xrn-1 (5'-3' exoribonuclease 1) in Caenorhabditis elegans [Q9BHK7]

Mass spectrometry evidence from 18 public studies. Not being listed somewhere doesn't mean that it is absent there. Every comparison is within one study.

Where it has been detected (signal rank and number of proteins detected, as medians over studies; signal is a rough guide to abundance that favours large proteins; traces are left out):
- young adult: no. 620 of 5200 (2 studies, 280 to 960)
- whole animal: no. 1600 of 5000 (3 studies, 1600 to 1700)
- gonad: no. 1600 of 2700 (1 study)
- whole organism: no. 2200 of 4100 (4 studies, 1900 to 2700)
- whole body: no. 2600 of 5100 (4 studies, 2100 to 3500)
- larva: no. 2100 of 3300 (1 study)

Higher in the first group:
- added Hsp16.2 vs no added chaperone [insoluble fraction of lysate from non-synchronized hsp-17 deletion Caenorhabditis elegans heated at 37 °C]: 2.9x (n=4)
- added Sip1 vs no added chaperone [insoluble fraction of lysate from non-synchronized hsp-17 deletion Caenorhabditis elegans heated at 37 °C]: 2x (n=4)

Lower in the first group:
- added Hsp17 vs no added chaperone [soluble fraction of lysate from non-synchronized hsp-17 deletion Caenorhabditis elegans heated at 37 °C]: 1.5x (n=4)

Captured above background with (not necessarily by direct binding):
- MSTR-1::TurboID pull-down vs wild-type N2 (no TurboID) [streptavidin pull-downs from L4-stage Caenorhabditis elegans worms grown on OP50 with biotin at 25 C]: quantified only in MSTR-1 TurboID (n=3)
- DAF-16::TurboID pull-down vs control line pull-down, wild-type background [streptavidin pull-downs of biotinylated proteins from whole Caenorhabditis elegans animals]: 260x (n=3)
- DAF-16::TurboID pull-down in daf-2(e1370) vs control line pull-down [streptavidin pull-downs of biotinylated proteins from whole Caenorhabditis elegans animals]: 270x (n=3)
- Sip1 pull-down vs pre-immune serum control, at 37 °C [antiserum co-immunoprecipitations from lysate of mixed-stage Caenorhabditis elegans worms]: quantified only in Sip1 37 °C (n=3)
- Hsp16.2 pull-down vs pre-immune serum control, at 37 °C [antiserum co-immunoprecipitations from lysate of mixed-stage Caenorhabditis elegans worms]: quantified only in Hsp16.2 37 °C (n=3)
- UV-crosslinked vs non-crosslinked oligo(dT) capture, wild type [oligo(dT) pull-downs from young adult wild-type Caenorhabditis elegans worms]: 6.3x (n=2)
- UV-crosslinked vs non-crosslinked oligo(dT) capture, vhl-1(ok161) mutant [oligo(dT) pull-downs from young adult vhl-1(ok161) mutant Caenorhabditis elegans worms]: 9.2x (n=2)

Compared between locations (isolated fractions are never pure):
- gonad vs intestine, tissue pooled from five worms [Caenorhabditis elegans]: 6.1x higher (n=4)